== radA – DNA repair protein RadA in Escherichia coli ==

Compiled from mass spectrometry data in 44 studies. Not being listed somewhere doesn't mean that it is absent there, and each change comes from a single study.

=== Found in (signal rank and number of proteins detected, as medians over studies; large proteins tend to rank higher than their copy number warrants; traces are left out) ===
- cultured cells (Escherichia coli with Escherichia virus T7) [no. 930 of 2700 (1 study)]
- cultured cells [no. 1000 of 2000 (40 studies, middle half 880 to 1200)]
- cultured cells (Escherichia coli with Piromyces finnis) [no. 920 of 1600 (1 study)]
- biofilm [no. 1700 of 2400 (1 study)]

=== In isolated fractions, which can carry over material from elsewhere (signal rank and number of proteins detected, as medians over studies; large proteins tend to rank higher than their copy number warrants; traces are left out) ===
- cultured cells, protein aggregates [no. 500 of 2400 (1 study)]

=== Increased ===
- 90 min outgrowth vs stationary phase (0 min) [Escherichia coli K-12 cells growing in LB]: 5.2-fold (n=2)
- nitroxoline-resistant mutant M10 vs wild type [Escherichia coli ATCC 25922 grown to early stationary phase in Mueller-Hinton broth]: 1.5-fold (n=4)

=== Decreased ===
- sdsR deletion vs wild type [Escherichia coli K-12 MG1655 cells grown in Gutnick minimal medium and nitrogen-starved for 24 h]: 1.6-fold (n=3)
- 5x rnpA49 amplification vs rnpA49 parent, both at 40 C [Escherichia coli K-12 MG1655 cultures]: 1.5-fold (n=2)

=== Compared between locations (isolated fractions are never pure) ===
- Tris/SDS-soluble fraction vs Tris-soluble fraction [Escherichia coli K-12 MG1655 cells grown in LB to early stationary phase]: quantified only in SDS-soluble (n=3)